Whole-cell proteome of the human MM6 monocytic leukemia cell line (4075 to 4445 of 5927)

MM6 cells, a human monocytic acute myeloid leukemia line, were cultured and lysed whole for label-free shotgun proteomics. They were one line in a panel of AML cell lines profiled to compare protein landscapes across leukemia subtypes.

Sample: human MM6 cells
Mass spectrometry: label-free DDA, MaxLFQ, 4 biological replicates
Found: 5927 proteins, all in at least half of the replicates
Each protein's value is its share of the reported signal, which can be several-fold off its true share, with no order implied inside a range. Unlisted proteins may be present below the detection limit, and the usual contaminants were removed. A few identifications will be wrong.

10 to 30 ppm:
gene	name
ACOT8	Acyl-coenzyme A thioesterase 8
ACP2	Lysosomal acid phosphatase
ACYP1	Acylphosphatase-1
ADAP1	Arf-GAP with dual PH domain-containing protein 1
ADO	2-aminoethanethiol dioxygenase
AFG2B	ATPase family gene 2 protein homolog B
ALAS1	5-aminolevulinate synthase, non-specific, mitochondrial
ALG11	GDP-Man:Man(3)GlcNAc(2)-PP-Dol alpha-1,2-mannosyltransferase
ALG2	Alpha-1,3/1,6-mannosyltransferase ALG2
ALG8	Dolichyl pyrophosphate Glc1Man9GlcNAc2 alpha-1,3-glucosyltransferase
APOE	Apolipoprotein E
ARID4B	AT-rich interactive domain-containing protein 4B
ASCC1	Activating signal cointegrator 1 complex subunit 1
ASL	Argininosuccinate lyase
ATE1	Arginyl-tRNA--protein transferase 1
ATG12	Ubiquitin-like protein ATG12
ATP11B	Phospholipid-transporting ATPase IF
ATP2C1	Calcium-transporting ATPase type 2C member 1
AVL9	Late secretory pathway protein AVL9 homolog
BCKDK	Branched-chain alpha-ketoacid dehydrogenase kinase
BLOC1S2	Biogenesis of lysosome-related organelles complex 1 subunit 2
BLOC1S4	Biogenesis of lysosome-related organelles complex 1 subunit 4
BLTP3A	Bridge-like lipid transfer protein family member 3A
BRI3BP	BRI3-binding protein
BRPF1	Peregrin
BUD23	18S rRNA (guanine-N(7))-methyltransferase
C11orf68	UPF0696 protein C11orf68
C3orf38	Uncharacterized protein C3orf38
CARD8	Caspase recruitment domain-containing protein 8
CBLL1	E3 ubiquitin-protein ligase Hakai
CCDC134	Coiled-coil domain-containing protein 134
CCDC9	Coiled-coil domain-containing protein 9
CCPG1	Cell cycle progression protein 1
CCS	Copper chaperone for superoxide dismutase
CD109	CD109 antigen
CD37	Leukocyte antigen CD37
CD99L2	CD99 antigen-like protein 2
CDC20	Cell division cycle protein 20 homolog
CDK2AP1/CDK2AP2	Cyclin-dependent kinase 2-associated protein 1
CDK5RAP2	CDK5 regulatory subunit-associated protein 2
CDK7	Cyclin-dependent kinase 7
CDS2	Phosphatidate cytidylyltransferase 2
CENPU	Centromere protein U
CHCHD5	Coiled-coil-helix-coiled-coil-helix domain-containing protein 5
CHCHD7	Coiled-coil-helix-coiled-coil-helix domain-containing protein 7
CHEK1	Serine/threonine-protein kinase Chk1
CHMP1B	Charged multivesicular body protein 1b
CIAO2A	Cytosolic iron-sulfur assembly component 2A
CLCC1	Chloride channel CLIC-like protein 1
CLGN	Calmegin
CLP1	Polyribonucleotide 5'-hydroxyl-kinase Clp1
CMAS	N-acylneuraminate cytidylyltransferase
CNNM3	Metal transporter CNNM3
CNOT7	CCR4-NOT transcription complex subunit 7
COG6	Conserved oligomeric Golgi complex subunit 6
COPS7A	COP9 signalosome complex subunit 7a
COX7A2L	Cytochrome c oxidase subunit 7A2-like, mitochondrial
CRACR2A	EF-hand calcium-binding domain-containing protein 4B
CRK	Adapter molecule crk
CRLF3	Cytokine receptor-like factor 3
CSNK1G2	Casein kinase I isoform gamma-2
CTTN	Src substrate cortactin
CTTNBP2NL	CTTNBP2 N-terminal-like protein
CWF19L2	CWF19-like protein 2
CYB5R4	Cytochrome b5 reductase 4
CYP20A1	Cytochrome P450 20A1
DCAF11	DDB1- and CUL4-associated factor 11
DCP2	m7GpppN-mRNA hydrolase
DCTD	Deoxycytidylate deaminase
DENND4B	DENN domain-containing protein 4B
DGAT1	Diacylglycerol O-acyltransferase 1
DGCR8	Microprocessor complex subunit DGCR8
DHODH	Dihydroorotate dehydrogenase (quinone), mitochondrial
DHX33	ATP-dependent RNA helicase DHX33
DLGAP4	Disks large-associated protein 4
DOP1B	Protein DOP1B
DSN1	Kinetochore-associated protein DSN1 homolog
DTNBP1	Dysbindin
ECD	Protein ecdysoneless homolog
EEF1A2	Elongation factor 1-alpha 2
EIF2AK4	eIF-2-alpha kinase GCN2
EIF4EBP2	Eukaryotic translation initiation factor 4E-binding protein 2
ELOVL5	Very long chain fatty acid elongase 5
ELP4	Elongator complex protein 4
EMB	Embigin
EMC10	ER membrane protein complex subunit 10
ENGASE	Cytosolic endo-beta-N-acetylglucosaminidase
EP300	Histone acetyltransferase p300
EPG5	Ectopic P granules protein 5 homolog
ERGIC2	Endoplasmic reticulum-Golgi intermediate compartment protein 2
FABP4	Fatty acid-binding protein, adipocyte
FASTKD1	FAST kinase domain-containing protein 1, mitochondrial
FNBP4	Formin-binding protein 4
FOXK2	Forkhead box protein K2
FYCO1	FYVE and coiled-coil domain-containing protein 1
GABARAP	Gamma-aminobutyric acid receptor-associated protein
GATD1	Glutamine amidotransferase-like class 1 domain-containing protein 1
GDPGP1	GDP-D-glucose phosphorylase 1
GEMIN6	Gem-associated protein 6
GET4	Golgi to ER traffic protein 4 homolog
GINS4	DNA replication complex GINS protein SLD5
GLE1	mRNA export factor GLE1
GLIPR2	Golgi-associated plant pathogenesis-related protein 1
GLMP	Glycosylated lysosomal membrane protein
GNG10/DNAJC25	Guanine nucleotide-binding protein G(I)/G(S)/G(O) subunit gamma-10
GPALPP1	GPALPP motifs-containing protein 1
GPATCH11	G patch domain-containing protein 11
GPATCH8	G patch domain-containing protein 8
GPT2	Alanine aminotransferase 2
GRAMD4	GRAM domain-containing protein 4
GRK6	G protein-coupled receptor kinase 6
GTF2H1	General transcription factor IIH subunit 1
GUF1	Translation factor GUF1, mitochondrial
HARS2	Histidine--tRNA ligase, mitochondrial
HAUS1	HAUS augmin-like complex subunit 1
HDAC3	Histone deacetylase 3
HDAC4	Histone deacetylase 4
HDHD3	Haloacid dehalogenase-like hydrolase domain-containing protein 3
HIKESHI	Protein Hikeshi
HINT3	Adenosine 5'-monophosphoramidase HINT3
HMG20B	SWI/SNF-related matrix-associated actin-dependent regulator of chromatin subfamily E member 1-related
HMGN5	High mobility group nucleosome-binding domain-containing protein 5
HOXA10	Homeobox protein Hox-A10
HPS3	BLOC-2 complex member HPS3
HPS5	BLOC-2 complex member HPS5
HPS6	BLOC-2 complex member HPS6
IBA57	Iron-sulfur cluster assembly factor IBA57, mitochondrial
IFT25	Intraflagellar transport protein 25 homolog
INIP	SOSS complex subunit C
INPP5B	Type II inositol 1,4,5-trisphosphate 5-phosphatase
INTS10	Integrator complex subunit 10
INTS11	Integrator complex subunit 11
ISCU	Iron-sulfur cluster assembly enzyme ISCU
ITPK1	Inositol-tetrakisphosphate 1-kinase
ITPRIP	Inositol 1,4,5-trisphosphate receptor-interacting protein
JAK1	Tyrosine-protein kinase JAK1
JUNB	Transcription factor JunB
KATNA1	Katanin p60 ATPase-containing subunit A1
KDM5B	Lysine-specific demethylase 5B
KIF20A	Kinesin-like protein KIF20A
KIT	Mast/stem cell growth factor receptor Kit
LAMTOR2	Ragulator complex protein LAMTOR2
LCMT1	Leucine carboxyl methyltransferase 1
LIG4	DNA ligase 4
LILRB4	Leukocyte immunoglobulin-like receptor subfamily B member 4
LOXL3	Lysyl oxidase homolog 3
LRIF1	Ligand-dependent nuclear receptor-interacting factor 1
LRMDA	Leucine-rich melanocyte differentiation-associated protein
LRRC57	Leucine-rich repeat-containing protein 57
LSM14B	Protein LSM14 homolog B
LZTFL1	Leucine zipper transcription factor-like protein 1
MAP2K7	Dual specificity mitogen-activated protein kinase kinase 7
MARK3	MAP/microtubule affinity-regulating kinase 3
MATK	Megakaryocyte-associated tyrosine-protein kinase
MBD4	Methyl-CpG-binding domain protein 4
MBLAC2	Acyl-coenzyme A thioesterase MBLAC2
MED18	Mediator of RNA polymerase II transcription subunit 18
MED25	Mediator of RNA polymerase II transcription subunit 25
MED29	Mediator of RNA polymerase II transcription subunit 29
METTL16	RNA N(6)-adenosine-methyltransferase METTL16
METTL26	Methyltransferase-like 26
METTL2B/METTL2A	tRNA N(3)-cytidine methyltransferase METTL2B
MIDEAS	Mitotic deacetylase-associated SANT domain protein
MIF4GD	MIF4G domain-containing protein
MKKS	Alternative protein MKKS
MMGT1	ER membrane protein complex subunit 5
MPC1	Mitochondrial pyruvate carrier 1
MPC2	Mitochondrial pyruvate carrier 2
MROH1	Maestro heat-like repeat-containing protein family member 1
MRPL54	Large ribosomal subunit protein mL54
MRPL55	Large ribosomal subunit protein mL55
MRPS10	Small ribosomal subunit protein uS10m
MRPS11	Small ribosomal subunit protein uS11m
MRPS12	Small ribosomal subunit protein uS12m
MRPS14	Small ribosomal subunit protein uS14m
MSRB3	Methionine-R-sulfoxide reductase B3
MT-ATP8	ATP synthase F(0) complex subunit 8
MT-ND4	NADH-ubiquinone oxidoreductase chain 4
MTCH1	Mitochondrial carrier homolog 1
MTF2	Metal-response element-binding transcription factor 2
MTHFR	Methylenetetrahydrofolate reductase (NADPH)
MTIF2	Translation initiation factor IF-2, mitochondrial
MVD	Diphosphomevalonate decarboxylase
MX2	Interferon-induced GTP-binding protein Mx2
MYADM	Myeloid-associated differentiation marker
NAA35	N-alpha-acetyltransferase 35, NatC auxiliary subunit
NAF1	H/ACA ribonucleoprotein complex non-core subunit NAF1
NARF	Nuclear prelamin A recognition factor
NCS1	Neuronal calcium sensor 1
NDUFA3	NADH dehydrogenase [ubiquinone] 1 alpha subcomplex subunit 3
NFATC2IP	NFATC2-interacting protein
NFRKB	Nuclear factor related to kappa-B-binding protein
NFX1	Transcriptional repressor NF-X1
NIBAN1	Protein Niban 1
NKTR	NK-tumor recognition protein
NOCT	Nocturnin
NOTCH1	Neurogenic locus notch homolog protein 1
NQO2	Ribosyldihydronicotinamide dehydrogenase [quinone]
NRBF2	Nuclear receptor-binding factor 2
NRM	Nurim
NSMCE3	Non-structural maintenance of chromosomes element 3 homolog
NUB1	NEDD8 ultimate buster 1
NUDT16	U8 snoRNA-decapping enzyme
NUDT8	Mitochondrial coenzyme A diphosphatase NUDT8
NXN	Nucleoredoxin
OGFOD3	2-oxoglutarate and iron-dependent oxygenase domain-containing protein 3
ORMDL1	ORM1-like protein 1
OXLD1	Oxidoreductase-like domain-containing protein 1
OXR1	Oxidation resistance protein 1
PAK4	Serine/threonine-protein kinase PAK 4
PARP2	Poly [ADP-ribose] polymerase 2
PARP4	Protein mono-ADP-ribosyltransferase PARP4
PATZ1	POZ-, AT hook-, and zinc finger-containing protein 1
PAXBP1	PAX3- and PAX7-binding protein 1
PBX3	Pre-B-cell leukemia transcription factor 3
PBXIP1	Pre-B-cell leukemia transcription factor-interacting protein 1
PCIF1	mRNA (2'-O-methyladenosine-N(6)-)-methyltransferase
PDLIM2	PDZ and LIM domain protein 2
PDP1	[Pyruvate dehydrogenase [acetyl-transferring]]-phosphatase 1, mitochondrial
PEX16	Peroxisomal membrane protein PEX16
PHACTR4	Phosphatase and actin regulator 4
PHC2	Polyhomeotic-like protein 2
PHF8	Histone lysine demethylase PHF8
PIGG	GPI ethanolamine phosphate transferase 2, catalytic subunit
PISD	Phosphatidylserine decarboxylase proenzyme, mitochondrial
PJA2	E3 ubiquitin-protein ligase Praja-2
PMF1	Polyamine-modulated factor 1
PMS2	Mismatch repair endonuclease PMS2
PODXL2	Podocalyxin-like protein 2
POLG	DNA polymerase subunit gamma-1
POLR2M	DNA-directed RNA polymerase II subunit GRINL1A, isoforms 4/5
POLR3C	DNA-directed RNA polymerase III subunit RPC3
POLR3D	DNA-directed RNA polymerase III subunit RPC4
PON2	Paraoxonase
POU2F1	POU domain, class 2, transcription factor 1
PPFIBP1	Liprin-beta-1
PPIL2	RING-type E3 ubiquitin-protein ligase PPIL2
PPP1R21	Protein phosphatase 1 regulatory subunit 21
PRKAB1	5'-AMP-activated protein kinase subunit beta-1
PSEN1	Presenilin-1
PSMG3	Proteasome assembly chaperone 3
PTGR1	Prostaglandin reductase 1
PTGR2	Prostaglandin reductase 2
PTGR3	Prostaglandin reductase 3
PTPN9	Tyrosine-protein phosphatase non-receptor type 9
PTPRA	Receptor-type tyrosine-protein phosphatase alpha
PURA	Transcriptional activator protein Pur-alpha
PYCR3	Pyrroline-5-carboxylate reductase 3
QPCTL	Glutaminyl-peptide cyclotransferase-like protein
QTRT1	Queuine tRNA-ribosyltransferase catalytic subunit 1
R3HDM1	R3H domain-containing protein 1
RABEPK	Rab9 effector protein with kelch motifs
RABGEF1	Rab5 GDP/GTP exchange factor
RABIF	Guanine nucleotide exchange factor MSS4
RAD18	E3 ubiquitin-protein ligase RAD18
RAMAC	RNA guanine-N7 methyltransferase activating subunit
RBBP9	Serine hydrolase RBBP9
RBMS1	RNA-binding motif, single-stranded-interacting protein 1
RCN2	Reticulocalbin-2
RCOR3	REST corepressor 3
REEP6	Receptor expression-enhancing protein 6
REL	Proto-oncogene c-Rel
RFX1	MHC class II regulatory factor RFX1
RGS10	Regulator of G-protein signaling 10
RGS18	Regulator of G-protein signaling 18
RGS19	Regulator of G-protein signaling 19
RNF5	E3 ubiquitin-protein ligase RNF5
ROMO1	Reactive oxygen species modulator 1
RPP38	Ribonuclease P protein subunit p38
RRAGA/RRAGB	Ras-related GTP-binding protein A
RRN3	RNA polymerase I-specific transcription initiation factor RRN3
RSRC2	Arginine/serine-rich coiled-coil protein 2
RUSF1	RUS family member 1
RWDD4	RWD domain-containing protein 4
RXRB	Retinoic acid receptor RXR-beta
SAMD1	Sterile alpha motif domain-containing protein 1
SAMD9	Sterile alpha motif domain-containing protein 9
SAP30	Histone deacetylase complex subunit SAP30
SCML2	Sex comb on midleg-like protein 2
SCYL2	SCY1-like protein 2
SERINC1	Serine incorporator 1
SETDB1	Histone-lysine N-methyltransferase SETDB1
SH3BP5L	SH3 domain-binding protein 5-like
SH3GLB2	Endophilin-B2
SIRPB1	Signal-regulatory protein beta-1
SLC25A32	Solute carrier family 25 member 32
SLC25A4	ADP/ATP translocase 1
SLC30A1	Proton-coupled zinc antiporter SLC30A1
SLC38A5	Sodium-coupled neutral amino acid transporter 5
SLC39A14	Metal cation symporter ZIP14
SLC4A2	Anion exchange protein 2
SMARCAL1	SWI/SNF-related matrix-associated actin-dependent regulator of chromatin subfamily A-like protein 1
SMG7	Nonsense-mediated mRNA decay factor SMG7
SMG9	Nonsense-mediated mRNA decay factor SMG9
SP3	Transcription factor Sp3
SPAST	Spastin
SPECC1L	Cytospin-A
SPPL2A	Signal peptide peptidase-like 2A
SPTY2D1	Protein SPT2 homolog
SRFBP1	Serum response factor-binding protein 1
ST14	Suppressor of tumorigenicity 14 protein
STARD7	StAR-related lipid transfer protein 7, mitochondrial
STRIP1	Striatin-interacting protein 1
STX6	Syntaxin-6
TAF12	Transcription initiation factor TFIID subunit 12
TARBP2	RISC-loading complex subunit TARBP2
TBC1D2	TBC1 domain family member 2A
TBC1D2B	TBC1 domain family member 2B
TCF3	Transcription factor E2-alpha
TGFBR1	TGF-beta receptor type-1
TGS1	Trimethylguanosine synthase
TMED1	Transmembrane emp24 domain-containing protein 1
TMEM131	Transmembrane protein 131
TMEM209	Transmembrane protein 209
TMEM65	Transmembrane protein 65
TNIP1	TNFAIP3-interacting protein 1
TOMM7	Mitochondrial import receptor subunit TOM7 homolog
TRAPPC6B	Trafficking protein particle complex subunit 6B
TREX1	Three-prime repair exonuclease 1
TRIT1	tRNA dimethylallyltransferase
TRMT10A	tRNA methyltransferase 10 homolog A
TSSC4	U5 small nuclear ribonucleoprotein TSSC4
TSTD1	Thiosulfate:glutathione sulfurtransferase
TTC5	Tetratricopeptide repeat protein 5
TTF2	Transcription termination factor 2
TUBGCP4	Gamma-tubulin complex component 4
TXNL4A	Thioredoxin-like protein 4A
TYK2	Non-receptor tyrosine-protein kinase TYK2
TYW1/TYW1B	S-adenosyl-L-methionine-dependent tRNA 4-demethylwyosine synthase TYW1
UBAC1	Ubiquitin-associated domain-containing protein 1
UBXN6	UBX domain-containing protein 6
UFSP2	Ufm1-specific protease 2
UNC119B	Protein unc-119 homolog B
UQCC1	Ubiquinol-cytochrome c reductase complex assembly factor 1
USP13	Ubiquitin carboxyl-terminal hydrolase 13
UTP23	rRNA-processing protein UTP23 homolog
UVRAG	UV radiation resistance-associated gene protein
VEZF1	Vascular endothelial zinc finger 1
VMA22	Vacuolar ATPase assembly protein VMA22
VPS13D	Intermembrane lipid transfer protein VPS13D
VPS37A	Vacuolar protein sorting-associated protein 37A
VPS41	Vacuolar protein sorting-associated protein 41 homolog
VPS53	Vacuolar protein sorting-associated protein 53 homolog
VPS8	Vacuolar protein sorting-associated protein 8 homolog
VRK2	Serine/threonine-protein kinase VRK2
VRK3	Serine/threonine-protein kinase VRK3
WDR6	tRNA (34-2'-O)-methyltransferase regulator WDR6
WDR7	WD repeat-containing protein 7
WDR83	WD repeat domain-containing protein 83
XPNPEP3	Xaa-Pro aminopeptidase 3
YEATS4	YEATS domain-containing protein 4
YES1	Tyrosine-protein kinase Yes
YIPF5	Protein YIPF5
YJU2	Splicing factor YJU2
YOD1	Ubiquitin thioesterase OTU1
YRDC	Threonylcarbamoyl-AMP synthase
YTHDC2	3'-5' RNA helicase YTHDC2
ZCCHC17	Zinc finger CCHC domain-containing protein 17
ZFAND1	AN1-type zinc finger protein 1
ZFAND6	AN1-type zinc finger protein 6
ZFPL1	Zinc finger protein-like 1
ZNF106	Zinc finger protein 106
ZNF24	Zinc finger protein 24
ZNF280C	Zinc finger protein 280C
ZNF428	Zinc finger protein 428
ZNF521	Zinc finger protein 521
ZNF592	Zinc finger protein 592
ZNF622	Cytoplasmic 60S subunit biogenesis factor ZNF622
ZNHIT2	Zinc finger HIT domain-containing protein 2
ZWILCH	Protein zwilch homolog
ZWINT	Outer kinetochore KNL1 complex subunit ZWINT